TRIM47 – tripartite motif containing 47 in Sus scrofa

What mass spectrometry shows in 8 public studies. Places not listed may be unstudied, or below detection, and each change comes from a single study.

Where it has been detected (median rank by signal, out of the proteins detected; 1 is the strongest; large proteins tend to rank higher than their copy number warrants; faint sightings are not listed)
- artery; no. 1100 of 2100 (1 study)
- lung; no. 3000 of 6100 (1 study)
- lung; no. 2600 of 4600 (1 study)
- right ventricle; no. 2800 of 5000 (1 study)
- right atrium; no. 2900 of 5200 (1 study)
- longissimus dorsi muscle; no. 3000 of 5100 (1 study)
- left atrium; no. 3100 of 5200 (1 study)
- endometrium; no. 3200 of 5100 (1 study)
- left ventricle; no. 3200 of 5000 (1 study)
- pancreatic ductal organoids; no. 5600 of 8300 (1 study)

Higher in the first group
- Duchenne muscular dystrophy model (DMD exon 52 deletion) vs wild type, in skeletal muscle (tibialis cranialis) of 3.5-month-old pigs: quantified only in DMD (n=3)